Title: Combined FKBP12 and BRD4 PROTAC treatment in human MV4-11 leukemia cells

MV4-11 acute myeloid leukemia cells were treated with two PROTACs together, 100 nM each, for 5 hours, followed by DMSO for 2 hours. They were compared with vehicle-treated cells. 5a1 targets FKBP12 and PROTAC 43 targets the BET protein BRD4 for proteasomal destruction.

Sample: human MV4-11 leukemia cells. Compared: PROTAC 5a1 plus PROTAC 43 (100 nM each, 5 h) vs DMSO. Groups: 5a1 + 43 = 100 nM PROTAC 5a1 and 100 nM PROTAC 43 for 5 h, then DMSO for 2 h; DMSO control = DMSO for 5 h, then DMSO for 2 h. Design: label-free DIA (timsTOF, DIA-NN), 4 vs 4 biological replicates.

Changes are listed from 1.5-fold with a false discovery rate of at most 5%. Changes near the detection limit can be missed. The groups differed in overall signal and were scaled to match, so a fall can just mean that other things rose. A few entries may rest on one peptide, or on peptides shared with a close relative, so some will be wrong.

Of 6668 proteins compared, 5 were higher and 28 lower in “5a1 + 43” than in “DMSO control”.

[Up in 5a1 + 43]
  TP53 – Cellular tumor antigen p53 [P04637]  3.9x, 4/4 agree
  ABCB6 – ATP-binding cassette sub-family B member 6 [Q9NP58]  1.9x, 4/4 agree
  ZHX2 – Zinc fingers and homeoboxes protein 2 [Q9Y6X8]  1.8x, 3/3 agree
  HLA-E – HLA class I histocompatibility antigen, alpha chain E [P13747]  1.7x, 4/4 agree
  COX7B – Cytochrome c oxidase subunit 7B, mitochondrial [P24311]  1.7x, 4/4 agree

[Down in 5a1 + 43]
  BRD4 – Bromodomain-containing protein 4 [O60885]  7.1x, 4/4 agree
  FKBP1A – Peptidyl-prolyl cis-trans isomerase FKBP1A [P62942]  6.2x, 4/4 agree
  NPM3 – Nucleoplasmin-3 [O75607]  3.3x, 4/4 agree
  FYTTD1 – UAP56-interacting factor [Q96QD9]  3x, 4/4 agree
  TFDP3 – Transcription factor Dp family member 3 [Q5H9I0]  2.4x, 3/3 agree
  AMIGO3 – Amphoterin-induced protein 3 [Q86WK7]  2.4x, 3/3 agree
  CCNB1 – G2/mitotic-specific cyclin-B1 [P14635]  1.9x, 4/4 agree
  CCDC137 – Coiled-coil domain-containing protein 137 [Q6PK04]  1.9x, 3/3 agree
  ETNK1 – Ethanolamine kinase 1 [Q9HBU6]  1.9x, 4/4 agree
  HERPUD2 – Homocysteine-responsive endoplasmic reticulum-resident ubiquitin-like domain member 2 protein [Q9BSE4]  1.8x, 4/4 agree
  ELF4 – ETS-related transcription factor Elf-4 [Q99607]  1.8x, 4/4 agree
  PAPOLG – Poly(A) polymerase gamma [Q9BWT3]  1.8x, 4/4 agree
  WRAP73 – WD repeat-containing protein WRAP73 [Q9P2S5]  1.7x, 4/4 agree
  SYF2 – Pre-mRNA-splicing factor SYF2 [O95926]  1.7x, 4/4 agree
  CDCA5 – Sororin [Q96FF9]  1.6x, 4/4 agree
  POLR2A – DNA-directed RNA polymerase II subunit RPB1 [P24928]  1.6x, 4/4 agree
  RPS19BP1 – Active regulator of SIRT1 [Q86WX3]  1.6x, 4/4 agree
  CHTOP – Chromatin target of PRMT1 protein [Q9Y3Y2]  1.6x, 4/4 agree
  ZNF813 – Zinc finger protein 813 [Q6ZN06]  1.6x, 4/4 agree
  NHEJ1 – Non-homologous end-joining factor 1 [Q9H9Q4]  1.6x, 4/4 agree
  RACGAP1 – Rac GTPase-activating protein 1 [Q9H0H5]  1.6x, 4/4 agree
  NOP53 – Ribosome biogenesis protein NOP53 [Q9NZM5]  1.6x, 4/4 agree
  RELB – Transcription factor RelB [Q01201]  1.6x, 4/4 agree
  ZNF791 – Zinc finger protein 791 [Q3KP31]  1.6x, 4/4 agree
  ZNF800 – Zinc finger protein 800 [Q2TB10]  1.5x, 4/4 agree
  SPIN4 – Spindlin-4 [Q56A73]  1.5x, 4/4 agree
  RPL7L1 – Ribosomal protein uL30-like [Q6DKI1]  1.5x, 4/4 agree
  STAM2 – Signal transducing adapter molecule 2 [O75886]  1.5x, 4/4 agree

BRD4 and FKBP1A drop about sevenfold and sixfold, and p53 rises nearly fourfold. FKBP12 loss is less deep here than with 5a1 alone. Modest decreases in cyclin B1, sororin, RACGAP1 and RNA polymerase II resemble those seen with the BRD4 degrader on its own.